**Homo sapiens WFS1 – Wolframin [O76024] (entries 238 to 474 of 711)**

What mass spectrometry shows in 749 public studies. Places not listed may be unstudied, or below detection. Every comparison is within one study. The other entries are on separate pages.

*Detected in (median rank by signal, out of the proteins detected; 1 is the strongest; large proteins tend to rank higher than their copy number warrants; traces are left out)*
* cortical organoids: rank 2200 of 4800 (3 studies, 1900 to 2600)
* CaOV3 cells: rank 2200 of 5000 (1 study)
* MDA-MB-415 cells: rank 2000 of 4000 (1 study)
* cardiac organoids: rank 2000 of 3900 (1 study)
* MDA-MB-468 cells: rank 2900 of 8200 (2 studies, 1300 to 4500)
* JJN-3 cells: rank 2900 of 8400 (1 study)
* jejunal enteroids: rank 2600 of 6700 (1 study)
* hepatocytes: rank 2300 of 5200 (2 studies, 1800 to 2800)
* Caco-2 cells (Homo sapiens with Severe acute respiratory syndrome coronavirus 2): rank 2300 of 5200 (3 studies, 2100 to 3400)
* left ventricle myocardium: rank 1700 of 2700 (2 studies, 1500 to 1800)
* BE(2)-C cells: rank 2800 of 7400 (1 study)
* stem cell-derived islets: rank 2200 of 4700 (1 study)
* spleen: rank 1800 of 3200 (1 study)
* skin fibroblasts: rank 2100 of 4300 (6 studies, 1400 to 2600)
* nasal epithelium ALI culture (Homo sapiens with Severe acute respiratory syndrome coronavirus 2): rank 2100 of 4300 (1 study)
* fibroblasts: rank 2700 of 6800 (5 studies, 1400 to 2700)
* hippocampal graft (Homo sapiens with Mus musculus): rank 2800 of 7600 (1 study)
* A-498 cells: rank 2400 of 5300 (2 studies, 2300 to 2500)
* occipital artery: rank 2100 of 4200 (1 study)
* embryoid bodies: rank 2800 of 7200 (1 study)
* BT-549 cells: rank 2700 of 7000 (3 studies, 1700 to 2800)
* MAST109 cells: rank 3000 of 8700 (1 study)
* cerebellum: rank 2000 of 3700 (2 studies, 1900 to 2100)
* RMG-1 cells: rank 1600 of 2500 (1 study)
* VL-17A cells: rank 2600 of 6100 (1 study)
* U2OS cells: rank 2700 of 6500 (14 studies, middle half 2300 to 3200)
* liver spheroids: rank 2500 of 5900 (1 study)
* MNT-1 cells: rank 2500 of 5800 (2 studies, 1900 to 3100)
* lung adenocarcinoma cells: rank 2800 of 7100 (2 studies, 1700 to 3800)
* differentiated neural progenitor cells: rank 2500 of 5900 (1 study)
* exocrine pancreas: rank 2500 of 5800 (2 studies, 2000 to 3000)
* monocyte-derived mature dendritic cells: rank 2100 of 3900 (1 study)
* trophectoderm stem cells: rank 1800 of 3000 (1 study)
* bone marrow mesenchymal stromal cells: rank 2300 of 4800 (2 studies, 2000 to 2600)
* coronary artery smooth muscle cells: rank 2100 of 3800 (1 study)
* pancreatic cancer cells: rank 2800 of 7000 (2 studies, 2400 to 3200)
* U-87 MG cells: rank 2900 of 7400 (3 studies, 1500 to 4600)
* GSC456 glioblastoma stem cells: rank 2800 of 7000 (1 study)
* SNU-C5 cells: rank 3000 of 8000 (1 study)
* SNU-C5 cells (Homo sapiens with Escherichia coli): rank 3300 of 9100 (1 study)
* sperm: rank 2400 of 5000 (4 studies, 2000 to 2900)
* monocyte-derived mature dendritic cells (Homo sapiens with Human alphaherpesvirus 1): rank 2100 of 3900 (1 study)
* embryonic stem cells: rank 3100 of 8100 (4 studies, 2500 to 3800)
* olfactory neuroepithelial cells: rank 1900 of 2900 (1 study)
* 451Lu cells: rank 2200 of 4000 (1 study)
* lung tumor: rank 2900 of 6800 (2 studies, 2700 to 3100)
* C3A cells: rank 2000 of 3400 (1 study)
* HK-2 cells (Homo sapiens with Severe acute respiratory syndrome coronavirus 2): rank 2300 of 4300 (1 study)
* pluripotent stem cells: rank 2600 of 5600 (1 study)
* KM12SM cells: rank 2900 of 6700 (1 study)
* internal thoracic artery endothelial cells: rank 1900 of 3000 (1 study)
* bronchial epithelial cells: rank 2400 of 4600 (2 studies, 2200 to 2600)
* KCNR cells: rank 3300 of 8700 (1 study)
* cardiac fibroblasts: rank 2200 of 3900 (1 study)
* temporal lobe: rank 2200 of 3800 (1 study)
* bone marrow mesenchymal stem cells: rank 2600 of 5500 (2 studies, 2100 to 3200)
* exocrine pancreas parenchyma: rank 2700 of 5900 (1 study)
* blastocyst: rank 2700 of 5800 (1 study)
* prostate cancer organoids: rank 3000 of 7100 (1 study)
* SK-BR-3 cells: rank 2700 of 5700 (2 studies, 1600 to 3800)
* NCI-H838 cells: rank 2000 of 3100 (1 study)
* DAOY cells: rank 3000 of 7000 (1 study)
* cancer cell lines: rank 2900 of 6600 (1 study)
* myocardium: rank 1900 of 2800 (1 study)
* HEK293A cells: rank 2400 of 4400 (1 study)
* A549-ACE2 cells: rank 2900 of 6300 (1 study)
* A549-ACE2 cells (Homo sapiens with Severe acute respiratory syndrome coronavirus 2): rank 2900 of 6300 (1 study)
* dentate gyrus: rank 2500 of 4900 (1 study)
* cholangiocytes: rank 3100 of 7500 (1 study)
* IMR-90 cells: rank 3100 of 7500 (1 study)
* occipital cortex: rank 2200 of 3800 (1 study)
* articular chondrocytes: rank 3100 of 7200 (1 study)
* brown adipocytes: rank 2000 of 3100 (1 study)
* synovial fibroblasts: rank 2800 of 6000 (1 study)
* colon submucosa/wall: rank 2000 of 3000 (1 study)
* pericytes (Homo sapiens with Human immunodeficiency virus 1 with Severe acute respiratory syndrome coronavirus 2): rank 3000 of 6500 (1 study)
* hepatocyte-like cells: rank 2100 of 3300 (1 study)
* AC16 cells: rank 3000 of 6500 (2 studies, 1900 to 4000)
* induced neurons: rank 3200 of 7600 (3 studies, 1400 to 5100)
* OMM2.3 cells: rank 2100 of 3300 (1 study)
* pericytes (Homo sapiens with Severe acute respiratory syndrome coronavirus 2): rank 3000 of 6500 (1 study)
* TIG-3 cells: rank 3000 of 6700 (1 study)
* QH cells: rank 2200 of 3500 (1 study)
* HCT116 cells: rank 3000 of 6700 (18 studies, middle half 2800 to 3600)
* premotor cortex: rank 2300 of 3700 (1 study)
* SK-MEL-28 cells: rank 3900 of 11000 (1 study)
* H441 cells: rank 3300 of 7600 (3 studies, 1700 to 3800)
* GP2d cells: rank 2900 of 6200 (1 study)
* thyroid gland: rank 2400 of 4100 (2 studies, 2300 to 2500)
* medulla oblongata: rank 2000 of 2900 (1 study)
* pheochromocytoma cells: rank 2300 of 3600 (1 study)
* OECM-1 cells: rank 3100 of 6700 (1 study)
* cerebral organoids: rank 3200 of 7200 (4 studies, 2100 to 4200)
* SUM159PT cells: rank 3000 of 6400 (2 studies, 1700 to 4400)
* MM.1S cells: rank 2800 of 5400 (5 studies, 2400 to 3800)
* COR-L24 cells: rank 3600 of 8500 (1 study)
* frontal cortex: rank 2400 of 3900 (4 studies, 1000 to 2600)
* urothelial tumor cells: rank 2400 of 3700 (1 study)
* JHOC-5 cells: rank 3200 of 6900 (2 studies, 3100 to 3300)
* HT-1080 cells: rank 3500 of 8200 (3 studies, 2900 to 3800)
* keratinocytes: rank 2600 of 4400 (2 studies, 2000 to 3100)
* microglia: rank 3300 of 7200 (1 study)
* UPMM3 cells: rank 2200 of 3200 (1 study)
* gastric cancer cell lines: rank 3400 of 7500 (1 study)
* U251 cells: rank 2900 of 5400 (1 study)
* pancreatic tumor: rank 3600 of 8200 (2 studies, 3500 to 3600)
* hESC-derived organoids: rank 3300 of 7200 (1 study)
* mature monocyte-derived dendritic cells (Homo sapiens with human herpesvirus 1): rank 2400 of 3800 (1 study)
* BT-474 cells: rank 3100 of 6100 (3 studies, 1200 to 3300)
* hepatic progenitor cells: rank 2300 of 3400 (1 study)
* WM239A cells: rank 3400 of 7200 (1 study)
* myoblasts (Homo sapiens with Zika virus): rank 2300 of 3300 (1 study)
* pancreas: rank 3200 of 6300 (2 studies, 2500 to 3800)
* HSMM-C3 cells: rank 2600 of 4100 (1 study)
* BJ-5ta cells: rank 3200 of 6400 (1 study)
* SCC13 cells: rank 2700 of 4400 (1 study)
* induced pluripotent stem cells: rank 3600 of 7800 (12 studies, middle half 2700 to 4200)
* melanoma: rank 3200 of 6100 (2 studies, 2900 to 3500)
* neural progenitor cells: rank 3500 of 7500 (2 studies, 3400 to 3600)
* SK-OV-3 cells: rank 2800 of 4900 (1 study)
* skeletal muscle myotubes: rank 2400 of 3600 (1 study)
* EGI-1 cells: rank 3100 of 5800 (1 study)
* MCF10A cells: rank 3300 of 6800 (6 studies, 2000 to 5000)
* T24 cells: rank 3600 of 7700 (2 studies, 3300 to 3800)
* SH-SY5Y cells: rank 3700 of 8000 (10 studies, middle half 2800 to 4100)
* skin: rank 2900 of 5000 (2 studies, 2600 to 3200)
* cervical squamous cell carcinoma cells: rank 3300 of 6300 (1 study)
* osteoblasts: rank 3500 of 7100 (1 study)
* AGS cells: rank 3000 of 5300 (3 studies, 2400 to 3200)
* CuFi-5 cells: rank 2500 of 3700 (1 study)
* D283 Med cells: rank 4100 of 9600 (1 study)
* parietal cortex: rank 2600 of 3700 (1 study)
* RH36 cells: rank 2700 of 4300 (1 study)
* colon: rank 2800 of 4400 (3 studies, 2000 to 3000)
* OV81.2 cells: rank 3600 of 7200 (1 study)
* pleura: rank 3200 of 5500 (1 study)
* LPS141 cells: rank 3500 of 6600 (1 study)
* iPSC-derived macrophages: rank 2900 of 4500 (4 studies, 1900 to 4300)
* A375 cells: rank 3700 of 7500 (2 studies, 2900 to 4500)
* A549 cells: rank 3700 of 7400 (16 studies, middle half 3400 to 4400)
* lentoid bodies: rank 4000 of 8700 (1 study)
* bronchial epithelial cells (Homo sapiens with Severe acute respiratory syndrome-related coronavirus): rank 3200 of 5400 (1 study)
* low-grade serous ovarian carcinoma cell lines: rank 3200 of 5500 (1 study)
* carotid atherosclerotic plaque: rank 2900 of 4400 (1 study)
* ovarian clear cell carcinoma cells: rank 3400 of 6100 (1 study)
* medulloblastoma: rank 3800 of 7700 (2 studies, 3300 to 4400)
* limbal epithelial stem cells: rank 2800 of 4100 (1 study)
* HCT-15 cells: rank 3200 of 5400 (1 study)
* OVCAR-8 cells: rank 3500 of 6300 (2 studies, 3200 to 3800)
* A549-hACE2 cells (Homo sapiens with Severe acute respiratory syndrome coronavirus 2): rank 3600 of 6700 (1 study)
* MIA PaCa-2 cells: rank 3700 of 6900 (4 studies, 2900 to 4200)
* bronchial epithelial cells (Homo sapiens with Severe acute respiratory syndrome coronavirus 2): rank 3300 of 5400 (1 study)
* colon mucosa: rank 3100 of 4900 (1 study)
* MEL202 R625G-DEG cells: rank 4000 of 7900 (1 study)
* A549-hACE2 cells: rank 3700 of 6700 (1 study)
* head and neck squamous cell carcinoma tumor: rank 4300 of 9200 (1 study)
* SK-N-SH cells (Homo sapiens with Severe acute respiratory syndrome coronavirus 2): rank 3000 of 4600 (1 study)
* MelJuSo cells: rank 3700 of 6700 (1 study)
* A2780 cells: rank 3600 of 6300 (2 studies, 3300 to 3800)
* kidney tubulointerstitium: rank 3700 of 6800 (1 study)
* iPSC-derived cardiomyocyte differentiation culture: rank 3000 of 4400 (1 study)
* ovarian tumor: rank 3900 of 7300 (3 studies, 2500 to 4700)
* colorectal tumor: rank 4100 of 8000 (2 studies, 3200 to 5000)
* giant cell tumor of bone cells: rank 3800 of 7000 (1 study)
* DKFZ-BT66 cells: rank 3400 of 5700 (1 study)
* LP-1 cells: rank 4100 of 8100 (1 study)
* A673 cells: rank 3500 of 5900 (2 studies, 3400 to 3600)
* MD55A3 cells: rank 4000 of 7700 (1 study)
* RKO cells: rank 3300 of 5300 (2 studies, 2400 to 4300)
* NIH:OVCAR-3 cells: rank 3200 of 4900 (1 study)
* osteosarcoma cells: rank 3900 of 7100 (1 study)
* HPNE cells: rank 3200 of 4900 (1 study)
* prostate cancer cells: rank 4200 of 8400 (2 studies, 3000 to 5400)
* LGG275 astrocytoma cells: rank 3400 of 5300 (1 study)
* IGROV1 cells: rank 3300 of 5200 (1 study)
* iPSC-derived cardiac cells: rank 3800 of 6800 (1 study)
* kidney cortex: rank 3700 of 6200 (1 study)
* HPAF-II cells: rank 3300 of 4900 (1 study)
* HAP1 cells: rank 4000 of 7100 (7 studies, 2500 to 5100)
* mammary xenograft tumor (Homo sapiens with Mus musculus): rank 4200 of 8100 (1 study)
* brain organoids (Homo sapiens with Oropouche virus): rank 3400 of 5200 (1 study)
* iPSC-derived neurons: rank 4200 of 8100 (3 studies, 3500 to 5200)
* RPMI 8226 cells: rank 3300 of 4900 (1 study)
* iPSC-derived neuronal cells: rank 4200 of 7600 (1 study)
* RD cells: rank 4200 of 7700 (2 studies, 3200 to 5200)
* liver: rank 3500 of 5400 (6 studies, 2100 to 4400)
* iPSC-derived myoblasts: rank 3600 of 5700 (1 study)
* AsPC-1 cells: rank 3900 of 6700 (1 study)
* HaCaT cells (Homo sapiens with Human alphaherpesvirus 1): rank 3900 of 6600 (1 study)
* VCaP cells: rank 3800 of 6300 (2 studies, 3000 to 4600)
* HEK293 cells: rank 4100 of 7200 (20 studies, middle half 2900 to 4700)
* A549 cells (Homo sapiens with Influenza B virus): rank 3500 of 5300 (1 study)
* intestinal organoid monolayers (Homo sapiens with microbial community): rank 3900 of 6300 (1 study)
* medulloblastoma tumor: rank 4400 of 8300 (1 study)
* HEK293T cells: rank 4100 of 7000 (18 studies, middle half 3200 to 4600)
* tumor pericytes: rank 3700 of 5600 (1 study)
* SK-MEL-2 cells: rank 4000 of 6600 (1 study)
* SW1990 cells: rank 4100 of 7000 (1 study)
* 1321N1 cells: rank 5100 of 11000 (1 study)
* HaCaT cells: rank 4500 of 8100 (2 studies, 4100 to 4900)
* jejunal enterocytes: rank 3900 of 6200 (1 study)
* trophectoderm-like cells: rank 4700 of 8600 (1 study)
* liver metastasis: rank 4200 of 7000 (1 study)
* LS174T cells: rank 3900 of 6000 (1 study)
* colon cancer cells: rank 4000 of 6100 (1 study)
* NCI-H660 cells: rank 5000 of 9500 (1 study)
* SW1463 cells: rank 4800 of 8600 (1 study)
* T-REx-293 cells: rank 5000 of 8900 (1 study)
* DKFZ-BT40 cells: rank 3900 of 5600 (1 study)
* K029A cells: rank 4300 of 6600 (1 study)
* SK-MEL-147 cells: rank 4800 of 8000 (1 study)
* jejunal mucosa: rank 4300 of 6400 (1 study)
* SK-N-BE(2) cells: rank 4400 of 6600 (2 studies, 3900 to 4900)
* BLM cells: rank 4800 of 7700 (1 study)
* transplanted colon organoids: rank 4500 of 6700 (1 study)
* Jurkat cells: rank 5100 of 8300 (2 studies, 5000 to 5200)
* KM12 cells: rank 4700 of 6700 (1 study)
* HEK293 Flp-In cells: rank 5600 of 8400 (1 study)
* Merkel cell carcinoma xenograft tumor (Homo sapiens with Mus musculus): rank 6700 of 11000 (1 study)

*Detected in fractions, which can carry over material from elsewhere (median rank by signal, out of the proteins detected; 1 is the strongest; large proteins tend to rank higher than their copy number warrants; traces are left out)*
* HEK293T cells, REEP5-positive ER membrane vesicles: rank 210 of 3700 (1 study)
* retinal pigment epithelium, mitochondria-enriched fraction: rank 270 of 4100 (1 study)
* SHEP21N cells, membranes: rank 360 of 3200 (1 study)
* adipocytes, mitochondria: rank 300 of 2000 (1 study)
* lung, extracellular vesicles: rank 300 of 1800 (1 study)
* lung adenocarcinoma cell lines, membranes: rank 340 of 2200 (1 study)
* PC-3 cells, membranes: rank 530 of 4600 (1 study)
* spinal cord, synaptoneurosomes: rank 590 of 5500 (1 study)
* HepG2 cells, mitochondria: rank 370 of 1700 (1 study)
* MRC-5 cells, membranes: rank 480 of 2800 (1 study)
* hippocampus, lysis buffer extract: rank 600 of 4300 (1 study)
* HEK293T cells, SEC61b-positive ER membrane vesicles: rank 380 of 1700 (1 study)
* plasma cells, cell surface: rank 590 of 3500 (1 study)
* HT-1197 cells, amyloid fraction: rank 410 of 1500 (1 study)
* fibroblasts, organelles: rank 880 of 6700 (1 study)
* fibroblasts, organelles (Homo sapiens with Murine respirovirus): rank 950 of 6700 (1 study)
* myoblasts, membranes: rank 660 of 3000 (1 study)
* HEK293 cells, mitochondria: rank 1100 of 7000 (2 studies, 910 to 1300)